== Drosophila melanogaster ATPsynD ATP synthase subunit d, mitochondrial ==

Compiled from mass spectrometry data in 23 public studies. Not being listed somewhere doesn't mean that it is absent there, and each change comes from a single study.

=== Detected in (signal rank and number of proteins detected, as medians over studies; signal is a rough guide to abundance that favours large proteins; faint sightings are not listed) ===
flight muscle  rank 30 of 2200 (1 study)
head  rank 80 of 4600 (4 studies, 63 to 120)
whole body  rank 66 of 3100 (3 studies, 43 to 210)
larva  rank 140 of 5100 (2 studies, 130 to 160)
prepupa  rank 190 of 6900 (1 study)
testis  rank 360 of 5700 (1 study)
embryo  rank 280 of 1600 (1 study)
midgut  rank 300 of 1400 (3 studies, 170 to 300)
trachea  rank 330 of 700 (1 study)
S2R+ cells  rank 1100 of 4200 (1 study)

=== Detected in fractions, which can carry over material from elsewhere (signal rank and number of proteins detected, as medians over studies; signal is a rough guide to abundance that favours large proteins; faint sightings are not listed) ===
Kc167 cells, nucleus  rank 85 of 3600 (1 study)
brain, mitochondria  rank 150 of 2000 (1 study)
S2 cells, lipid droplets  rank 340 of 4100 (1 study)
L2-4 cells, membranes  rank 340 of 3900 (1 study)
L2-4 cells, final pellet  rank 380 of 3300 (1 study)
embryo, nucleus  rank 920 of 3600 (1 study)
L2-4 cells, soluble nuclear extract  rank 980 of 3800 (1 study)

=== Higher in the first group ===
P. entomophila infection (16 h) vs uninfected [dissected guts of adult female Drosophila melanogaster]: 1.7x (n=5)

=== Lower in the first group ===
salm knockdown vs wild type [indirect flight muscles of adult Drosophila melanogaster]: 2.2x (n=2)

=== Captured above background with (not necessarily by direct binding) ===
5' triphosphate dsRNA vs 5' hydroxyl dsRNA [nucleic acid affinity pull-downs from lysates of whole Drosophila melanogaster flies]: 26x (n=3)

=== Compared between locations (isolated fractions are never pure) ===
jump muscle vs flight muscle [Drosophila melanogaster]: 8.3x lower (n=2)